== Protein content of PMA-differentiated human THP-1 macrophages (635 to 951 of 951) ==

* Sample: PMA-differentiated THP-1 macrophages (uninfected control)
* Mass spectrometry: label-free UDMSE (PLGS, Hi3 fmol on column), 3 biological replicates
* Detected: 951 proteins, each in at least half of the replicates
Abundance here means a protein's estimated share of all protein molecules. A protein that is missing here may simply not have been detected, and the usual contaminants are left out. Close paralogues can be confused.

635. NK-tumor recognition protein (NKTR); 120 ppm
636. Ras-related protein Rab-10 (RAB10); 120 ppm
637. Ubiquitin-like modifier-activating enzyme ATG7 (ATG7); 120 ppm
638. RE1-silencing transcription factor (REST); 120 ppm
639. Neurexin 2_ isoform CRA_a (NRXN2); 120 ppm
640. Serine/arginine-rich-splicing factor 3 (SRSF3); 120 ppm
641. Tetratricopeptide repeat protein 6 (TTC6); 120 ppm
642. 26S proteasome regulatory subunit 6A (PSMC3); 120 ppm
643. Protein fantom (RPGRIP1L); 120 ppm
644. Nuclear mitotic apparatus protein 1 (NUMA1); 120 ppm
645. Centrosomal protein of 192 kDa (CEP192); 120 ppm
646. T-complex protein 11-like protein 2 (TCP11L2); 120 ppm
647. Tryptophan--tRNA ligase, cytoplasmic (WARS1); 120 ppm
648. Receptor-type tyrosine-protein phosphatase alpha (PTPRA); 120 ppm
649. Probable ribonuclease ZC3H12D (ZC3H12D); 120 ppm
650. E3 SUMO-protein ligase RanBP2 (RANBP2); 120 ppm
651. Basement membrane-specific heparan sulfate proteoglycan core protein (HSPG2); 120 ppm
652. GREB1-like protein (GREB1L); 120 ppm
653. Breast cancer type 2 susceptibility protein (BRCA2); 120 ppm
654. Dedicator of cytokinesis protein 9 (DOCK9); 110 ppm
655. Kinesin light chain 3 (KLC3); 110 ppm
656. Ankyrin repeat domain-containing protein 26 (ANKRD26); 110 ppm
657. Aspartate carbamoyltransferase (CAD); 110 ppm
658. Zinc finger E-box-binding homeobox 2 (ZEB2); 110 ppm
659. RING-type E3 ubiquitin transferase (H0Y626); 110 ppm
660. E3 ubiquitin-protein ligase UBR5 (UBR5); 110 ppm
661. Eukaryotic peptide chain release factor GTP-binding subunit ERF3A (GSPT1); 110 ppm
662. Cyclin-dependent kinase 13 (CDK13); 110 ppm
663. Polyglutamine-binding protein 1 (PQBP1); 110 ppm
664. E3 ubiquitin-protein ligase TRIM56 (TRIM56); 110 ppm
665. EVI5-like protein (EVI5L); 110 ppm
666. Androglobin (ADGB); 110 ppm
667. Formin-2 (FMN2); 110 ppm
668. Sperm-associated antigen 5 (SPAG5); 110 ppm
669. Signal-induced proliferation-associated 1-like protein 1 (SIPA1L1); 110 ppm
670. Chromodomain-helicase-DNA-binding protein 4 (CHD4); 110 ppm
671. Collagen alpha-1(XII) chain (COL12A1); 110 ppm
672. GTPase-activating protein and VPS9 domain-containing protein 1 (GAPVD1); 110 ppm
673. Phosphatidylinositol-3,5-bisphosphate 3-phosphatase MTMR3 (MTMR3); 110 ppm
674. Unconventional myosin-Ib (MYO1B); 110 ppm
675. Kinesin-like protein KIF1C (KIF1C); 110 ppm
676. Phospholipid-transporting ATPase VA (ATP10A); 110 ppm
677. Ubiquitin carboxyl-terminal hydrolase 32 (USP32); 110 ppm
678. GATOR complex protein DEPDC5 (DEPDC5); 100 ppm
679. Pitrilysin metalloproteinase 1 (PITRM1); 100 ppm
680. Forkhead box protein N3 (FOXN3); 100 ppm
681. Unconventional myosin-XV (MYO15A); 100 ppm
682. Zinc finger protein 845 (ZNF845); 100 ppm
683. Collagen alpha-5(IV) chain (COL4A5); 100 ppm
684. Trinucleotide repeat-containing gene 6C protein (TNRC6C); 100 ppm
685. Paxillin (PXN); 100 ppm
686. Transmembrane and coiled-coil domains protein 1 (TMCC1); 100 ppm
687. Plastin-3 (PLS3); 100 ppm
688. Glycine amidinotransferase (GATM); 100 ppm
689. RNA transcription, translation and transport factor protein (RTRAF); 100 ppm
690. Eukaryotic translation initiation factor 4E transporter (EIF4ENIF1); 99 ppm
691. Transforming acidic coiled-coil-containing protein 1 (TACC1); 97 ppm
692. Protein FAM135A (FAM135A); 97 ppm
693. High mobility group nucleosome-binding domain-containing protein 5 (HMGN5); 96 ppm
694. Clathrin heavy chain 1 (CLTC); 96 ppm
695. Protocadherin alpha-10 (PCDHA10); 95 ppm
696. Telomerase protein component 1 (TEP1); 94 ppm
697. DNA (cytosine-5)-methyltransferase 3A (DNMT3A); 93 ppm
698. Protein-tyrosine-phosphatase (PTPRO); 92 ppm
699. Cystic fibrosis transmembrane conductance regulator (CFTR); 92 ppm
700. AT-rich interactive domain-containing protein 1A (ARID1A); 91 ppm
701. Band 4.1-like protein 3 (EPB41L3); 91 ppm
702. Cingulin (CGN); 91 ppm
703. FERM domain-containing protein 4A (FRMD4A); 91 ppm
704. Bromodomain adjacent to zinc finger domain protein 2B (BAZ2B); 90 ppm
705. 1-phosphatidylinositol 4,5-bisphosphate phosphodiesterase beta-4 (PLCB4); 89 ppm
706. Pre-B-cell leukemia transcription factor 3 (PBX3); 89 ppm
707. Collagen alpha-2(IV) chain (COL4A2); 89 ppm
708. RNA exonuclease 5 (REXO5); 89 ppm
709. Intersectin-2 (ITSN2); 89 ppm
710. EH domain-binding protein 1-like protein 1 (EHBP1L1); 89 ppm
711. Disks large-associated protein 2 (DLGAP2); 88 ppm
712. MAP/microtubule affinity-regulating kinase 4 (MARK4); 88 ppm
713. Protein TANC2 (TANC2); 88 ppm
714. Trimethylguanosine synthase (TGS1); 88 ppm
715. Leucine-rich repeat- and IQ domain-containing protein 1 (LRRIQ1); 87 ppm
716. Band 4.1-like protein 2 (EPB41L2); 87 ppm
717. Hemicentin-2 (HMCN2); 87 ppm
718. Rab11 family-interacting protein 4 (RAB11FIP4); 85 ppm
719. Dedicator of cytokinesis protein 7 (DOCK7); 85 ppm
720. Brain acid soluble protein 1 (BASP1); 84 ppm
721. Tyrosine-protein kinase CSK (CSK); 83 ppm
722. Clathrin heavy chain 2 (CLTCL1); 83 ppm
723. Otoferlin (OTOF); 83 ppm
724. Prefoldin subunit 2 (PFDN2); 83 ppm
725. Oxysterol-binding protein-related protein 3 (OSBPL3); 82 ppm
726. Peptidylprolyl isomerase domain and WD repeat-containing protein 1 (PPWD1); 82 ppm
727. Bromodomain-containing protein 2 (BRD2); 82 ppm
728. Pleckstrin homology domain-containing family A member 7 (PLEKHA7); 82 ppm
729. Piezo-type mechanosensitive ion channel component (PIEZO2); 81 ppm
730. Zinc finger protein 433 (ZNF433); 81 ppm
731. IQ motif and SEC7 domain-containing protein 2 (IQSEC2); 81 ppm
732. TBC1 domain family member 31 (TBC1D31); 81 ppm
733. E3 ubiquitin protein ligase (RNF40); 80 ppm
734. Neurolysin, mitochondrial (NLN); 80 ppm
735. Non-specific serine/threonine protein kinase (RPS6KA3); 80 ppm
736. Zinc finger protein 84 (ZNF84); 80 ppm
737. Zinc finger protein 410 (ZNF410); 80 ppm
738. Trinucleotide repeat-containing gene 18 protein (TNRC18); 79 ppm
739. Golgin subfamily A member 3 (GOLGA3); 79 ppm
740. Dolichyl-diphosphooligosaccharide--protein glycosyltransferase subunit 1 (RPN1); 79 ppm
741. Histone-lysine N-methyltransferase SETD5 (SETD5); 79 ppm
742. Kinesin light chain 4 (KLC4); 79 ppm
743. ARF GTPase-activating protein GIT2 (GIT2); 78 ppm
744. Pogo transposable element with ZNF domain (POGZ); 77 ppm
745. Non-specific serine/threonine protein kinase (WNK2); 77 ppm
746. Catenin delta-2 (CTNND2); 76 ppm
747. Rho GTPase-activating protein 44 (ARHGAP44); 76 ppm
748. Coiled-coil domain-containing protein 30 (CCDC30); 76 ppm
749. Phosphatidylcholine translocator ABCB4 (ABCB4); 75 ppm
750. Liprin-alpha-2 (PPFIA2); 75 ppm
751. Cytospin-B (SPECC1); 75 ppm
752. Girdin (CCDC88A); 75 ppm
753. Heat shock 70 kDa protein 1-like (HSPA1L); 74 ppm
754. SAM and SH3 domain-containing protein 3 (SASH3); 74 ppm
755. DnaJ homolog subfamily C member 7 (DNAJC7); 74 ppm
756. Laminin subunit beta-3 (LAMB3); 73 ppm
757. Jouberin (AHI1); 73 ppm
758. Mis18-binding protein 1 (MIS18BP1); 73 ppm
759. Vacuolar protein sorting-associated protein 8 homolog (VPS8); 72 ppm
760. Coiled-coil domain-containing protein 85C (CCDC85C); 72 ppm
761. Putative Polycomb group protein ASXL2 (ASXL2); 72 ppm
762. Zinc finger protein 28 (ZNF28); 71 ppm
763. DENN domain-containing protein 2B (DENND2B); 71 ppm
764. Probable phosphoglycerate mutase 4 (PGAM4); 71 ppm
765. Ras-related protein Rab-39A (RAB39A); 70 ppm
766. Zinc finger protein 177 (ZNF177); 70 ppm
767. Coiled-coil alpha-helical rod protein 1 (CCHCR1); 70 ppm
768. Serine/threonine-protein kinase 4 (STK4); 70 ppm
769. Pro-interleukin-16 (IL16); 70 ppm
770. WD repeat-containing and planar cell polarity effector protein fritz homolog (WDPCP); 69 ppm
771. A disintegrin and metalloproteinase with thrombospondin motifs 18 (ADAMTS18); 68 ppm
772. AF4/FMR2 family member 3 (AFF3); 68 ppm
773. DNA replication ATP-dependent helicase/nuclease DNA2 (DNA2); 68 ppm
774. DNA polymerase epsilon catalytic subunit A (POLE); 67 ppm
775. SAM and SH3 domain-containing protein 1 (SASH1); 67 ppm
776. Heat shock protein HSP 90-alpha A2 (HSP90AA2P); 67 ppm
777. Poly(ADP-ribose) glycohydrolase (PARG); 67 ppm
778. Component of oligomeric Golgi complex 4 (COG4); 66 ppm
779. Breast cancer type 1 susceptibility protein (BRCA1); 66 ppm
780. Protein Red (IK); 66 ppm
781. Cadherin-23 (CDH23); 66 ppm
782. Probable ATP-dependent RNA helicase DHX34 (DHX34); 66 ppm
783. 1-phosphatidylinositol 4_5-bisphosphate phosphodiesterase gamma (PLCG2); 66 ppm
784. Heat shock protein 75 kDa, mitochondrial (TRAP1); 66 ppm
785. Unconventional myosin-VIIb (MYO7B); 64 ppm
786. Zinc finger protein 219 (ZNF219); 64 ppm
787. Tyrosine-protein kinase JAK1 (JAK1); 63 ppm
788. Dual specificity mitogen-activated protein kinase kinase 3 (MAP2K3); 63 ppm
789. Nucleosome-remodeling factor subunit BPTF (BPTF); 63 ppm
790. Unconventional myosin-6 (MYO6); 63 ppm
791. Ras-related protein Rab-1B (RAB1B); 63 ppm
792. Mitochondrial 10-formyltetrahydrofolate dehydrogenase (ALDH1L2); 63 ppm
793. E3 ubiquitin-protein ligase RNF113A (RNF113A); 63 ppm
794. Protein diaphanous homolog 1 (DIAPH1); 63 ppm
795. Sarcolemmal membrane-associated protein (SLMAP); 62 ppm
796. Peroxisomal acyl-coenzyme A oxidase 3 (ACOX3); 62 ppm
797. Breast carcinoma-amplified sequence 1 (BCAS1); 62 ppm
798. BCL2-associated athanogene 6 (BAG6); 62 ppm
799. TP53-binding protein 1 (TP53BP1); 62 ppm
800. Telomerase Cajal body protein 1 (WRAP53); 61 ppm
801. Plakophilin-4 (PKP4); 60 ppm
802. Polyamine-modulated factor 1-binding protein 1 (PMFBP1); 59 ppm
803. Centrosomal protein of 164 kDa (CEP164); 59 ppm
804. Hepatocyte growth factor receptor (MET); 59 ppm
805. RanBP2-like and GRIP domain-containing protein 4 (RGPD4); 59 ppm
806. Unconventional myosin-Vc (MYO5C); 59 ppm
807. Grainyhead-like protein 2 homolog (GRHL2); 59 ppm
808. Pre-mRNA-splicing factor SLU7 (SLU7); 58 ppm
809. Plasma membrane calcium-transporting ATPase 1 (ATP2B1); 58 ppm
810. Phosphatase and actin regulator 4 (PHACTR4); 57 ppm
811. La-related protein 1 (LARP1); 57 ppm
812. Arginine-glutamic acid dipeptide repeats protein (RERE); 56 ppm
813. Serine/threonine-protein kinase BRSK2 (BRSK2); 56 ppm
814. TBC1 domain family member 5 (TBC1D5); 55 ppm
815. Serine-rich coiled-coil domain-containing protein 2 (CCSER2); 54 ppm
816. Protein THEMIS2 (THEMIS2); 54 ppm
817. Cilia- and flagella-associated protein 206 (CFAP206); 54 ppm
818. Paired mesoderm homeobox protein 2B (PHOX2B); 53 ppm
819. ATP-dependent 6-phosphofructokinase, muscle type (PFKM); 53 ppm
820. General transcription factor 3C polypeptide 2 (GTF3C2); 53 ppm
821. FERM, ARHGEF and pleckstrin domain-containing protein 2 (FARP2); 53 ppm
822. Palmitoyltransferase ZDHHC17 (ZDHHC17); 53 ppm
823. Zinc finger protein 566 (ZNF566); 52 ppm
824. Intraflagellar transport protein 81 homolog (IFT81); 52 ppm
825. DNA polymerase iota (POLI); 52 ppm
826. WD repeat-containing protein 62 (WDR62); 52 ppm
827. Ras-related protein Rab-6B (RAB6B); 51 ppm
828. DnaJ homolog subfamily C member 13 (DNAJC13); 51 ppm
829. DNA repair and recombination protein RAD54-like (RAD54L); 51 ppm
830. Intermediate conductance calcium-activated potassium channel protein 4 (KCNN4); 50 ppm
831. Cytoplasmic dynein 1 intermediate chain 2 (DYNC1I2); 50 ppm
832. DNA-directed RNA polymerase III subunit RPC5 (POLR3E); 50 ppm
833. Ubiquitin carboxyl-terminal hydrolase 40 (USP40); 50 ppm
834. MAP/microtubule affinity-regulating kinase 3 (MARK3); 50 ppm
835. Cyclin-dependent kinase 18 (CDK18); 50 ppm
836. DnaJ homolog subfamily C member 10 (DNAJC10); 49 ppm
837. Transcription factor 4 (TCF4); 49 ppm
838. Proteoglycan 4 (PRG4); 49 ppm
839. RNA-binding protein 25 (RBM25); 49 ppm
840. Lysine-specific demethylase 4C (KDM4C); 48 ppm
841. Afadin (AFDN); 48 ppm
842. Ubiquitin carboxyl-terminal hydrolase 28 (USP28); 48 ppm
843. Regulator of G-protein signalling 22_ isoform CRA_c (RGS22); 48 ppm
844. AMP deaminase 2 (AMPD2); 48 ppm
845. GATOR2 complex protein MIOS (MIOS); 47 ppm
846. Zinc finger protein 630 (ZNF630); 47 ppm
847. Caspase recruitment domain-containing protein 14 (CARD14); 47 ppm
848. C-Jun-amino-terminal kinase-interacting protein 4 (SPAG9); 47 ppm
849. GRIP and coiled-coil domain-containing protein 2 (GCC2); 46 ppm
850. ATP-dependent RNA helicase DHX30 (DHX30); 45 ppm
851. DNA-directed RNA polymerase III subunit RPC1 (POLR3A); 45 ppm
852. Superkiller complex protein 3 (SKIC3); 45 ppm
853. Protein transport protein sec16 (SEC16A); 44 ppm
854. Inhibitor of nuclear factor kappa-B kinase subunit beta (IKBKB); 44 ppm
855. Dihydropyrimidinase-related protein 1 (CRMP1); 44 ppm
856. Cat eye syndrome critical region protein 2 (CECR2); 44 ppm
857. Prefoldin subunit 3 (VBP1); 44 ppm
858. NAD(+) hydrolase SARM1 (SARM1); 43 ppm
859. Zinc finger protein 888 (ZNF888); 42 ppm
860. TRAF3-interacting JNK-activating modulator (TRAF3IP3); 42 ppm
861. Protein Spindly (SPDL1); 42 ppm
862. Cohesin subunit SA-1 (STAG1); 42 ppm
863. Serine/threonine-protein phosphatase 6 regulatory ankyrin repeat subunit B (ANKRD44); 41 ppm
864. Golgi apparatus protein 1 (GLG1); 41 ppm
865. DNA mismatch repair protein Mlh1 (MLH1); 41 ppm
866. Ras-related protein Rab-13 (RAB13); 41 ppm
867. Neurobeachin-like protein 2 (NBEAL2); 40 ppm
868. SH2B adapter protein 1 (SH2B1); 40 ppm
869. Tumor necrosis factor alpha-induced protein 2 (TNFAIP2); 39 ppm
870. Low-density lipoprotein receptor-related protein 8 (LRP8); 39 ppm
871. CD44 antigen (CD44); 39 ppm
872. Proteasomal ubiquitin receptor ADRM1 (ADRM1); 39 ppm
873. Glucocorticoid receptor (NR3C1); 38 ppm
874. Zinc finger protein GLI1 (GLI1); 37 ppm
875. 6-phosphofructo-2-kinase (PFKFB3); 37 ppm
876. Hepatoma-derived growth factor-related protein 3 (HDGFL3); 37 ppm
877. Homeodomain-interacting protein kinase 1 (HIPK1); 37 ppm
878. Unconventional myosin-Ie (MYO1E); 37 ppm
879. Voltage-gated potassium channel KCNC4 (KCNC4); 36 ppm
880. Ras-related protein Rab-4B (RAB4B); 36 ppm
881. Centrosomal protein of 70 kDa (CEP70); 36 ppm
882. Peroxidasin homolog (PXDN); 36 ppm
883. Integrator complex subunit 6 (INTS6); 36 ppm
884. Serine hydroxymethyltransferase, cytosolic (SHMT1); 36 ppm
885. Polyadenylate-binding protein 1-like (PABPC1L); 36 ppm
886. DNA mismatch repair protein Msh6 (MSH6); 35 ppm
887. Grainyhead-like protein 1 homolog (GRHL1); 35 ppm
888. Huntingtin (HTT); 34 ppm
889. Dynamin-like GTPase OPA1, mitochondrial (OPA1); 34 ppm
890. Brefeldin A-inhibited guanine nucleotide-exchange protein 1 (ARFGEF1); 34 ppm
891. Probable phospholipid-transporting ATPase IIB (ATP9B); 34 ppm
892. Angiomotin-like protein 2 (AMOTL2); 34 ppm
893. Zinc finger protein 761 (ZNF761); 34 ppm
894. Glutamate-rich protein 1 (ERICH1); 34 ppm
895. HECT-type E3 ubiquitin transferase (NEDD4L); 33 ppm
896. Mitogen-activated protein kinase 4 (MAPK4); 33 ppm
897. Zinc finger protein 616 (ZNF616); 32 ppm
898. Ankyrin repeat domain-containing protein 36C (ANKRD36C); 32 ppm
899. Septin-9 (SEPTIN9); 32 ppm
900. 4F2 cell-surface antigen heavy chain (SLC3A2); 32 ppm
901. pre-mRNA splicing regulator USH1G (USH1G); 32 ppm
902. Adenylyl cyclase-associated protein (CAP2); 32 ppm
903. Heat shock 70 kDa protein 4L (HSPA4L); 31 ppm
904. Retinoic acid receptor RXR-beta (RXRB); 31 ppm
905. Eukaryotic initiation factor 4A-II (EIF4A2); 31 ppm
906. Casein kinase II subunit alpha (CSNK2A1); 30 ppm
907. Cytoskeleton-associated protein 2 (CKAP2); 30 ppm
908. Phosphoglycerate kinase 2 (PGK2); 29 ppm
909. Lamin-B2 (LMNB2); 29 ppm
910. Ras-related protein Rab-43 (RAB43); 29 ppm
911. Mediator of RNA polymerase II transcription subunit 13-like (MED13L); 28 ppm
912. Neurogenic locus notch homolog protein 3 (NOTCH3); 28 ppm
913. Activating transcription factor 7-interacting protein 1 (ATF7IP); 28 ppm
914. Disks large homolog 2 (DLG2); 27 ppm
915. Zinc finger protein 155 (ZNF155); 26 ppm
916. SUN domain-containing protein 1 (SUN1); 25 ppm
917. NADH dehydrogenase [ubiquinone] flavoprotein 1_ mitochondrial (NDUFV1); 25 ppm
918. 2-oxoadipate dehydrogenase complex component E1 (DHTKD1); 25 ppm
919. Protein kinase C delta type (PRKCD); 24 ppm
920. Kelch repeat and BTB (POZ) domain containing 3_ isoform CRA_a (KBTBD3); 24 ppm
921. Protein FAM81B (FAM81B); 24 ppm
922. RanBP2-like and GRIP domain-containing protein 3 (RGPD3); 24 ppm
923. Peptidyl-prolyl cis-trans isomerase A-like 4H (PPIAL4H); 23 ppm
924. Protein kinase C epsilon type (PRKCE); 23 ppm
925. Non-receptor tyrosine-protein kinase TYK2 (TYK2); 22 ppm
926. Zinc finger protein 766 (ZNF766); 20 ppm
927. Cilia- and flagella-associated protein 91 (CFAP91); 20 ppm
928. DENN domain-containing protein 3 (DENND3); 20 ppm
929. Myotubularin-related protein 1 (MTMR1); 20 ppm
930. Focal adhesion kinase 1 (PTK2); 19 ppm
931. Zinc finger protein Aiolos (IKZF3); 19 ppm
932. Splicing factor 3B subunit 1 (SF3B1); 18 ppm
933. Zinc finger protein 160 (ZNF160); 17 ppm
934. Dual specificity protein phosphatase 16 (DUSP16); 17 ppm
935. Interleukin-1 receptor-associated kinase 1 (IRAK1); 17 ppm
936. Zinc finger and BTB domain-containing protein 14 (ZBTB14); 17 ppm
937. Echinoderm microtubule-associated protein-like 1 (EML1); 17 ppm
938. Homeobox protein Hox-C9 (HOXC9); 16 ppm
939. Lymphocyte-specific protein 1 (LSP1); 16 ppm
940. Liprin-beta-2 (PPFIBP2); 14 ppm
941. Ras-related protein Rab-6A (RAB6A); 14 ppm
942. Protein kinase C and casein kinase substrate in neurons protein 3 (PACSIN3); 13 ppm
943. DNA endonuclease RBBP8 (RBBP8); 13 ppm
944. Methyl-CpG-binding domain protein 5 (MBD5); 12 ppm
945. Zinc finger protein 468 (ZNF468); 12 ppm
946. Uncharacterized protein C8orf34 (C8orf34); 12 ppm
947. Glyceraldehyde-3-phosphate dehydrogenase, testis-specific (GAPDHS); 12 ppm
948. Tubulin beta-8 chain (TUBB8); 11 ppm
949. Phosphoglycerate mutase 2 (PGAM2); 9.9 ppm
950. Zinc finger protein 701 (ZNF701); 7.9 ppm
951. Tubulin alpha-3C chain (TUBA3C); 7.1 ppm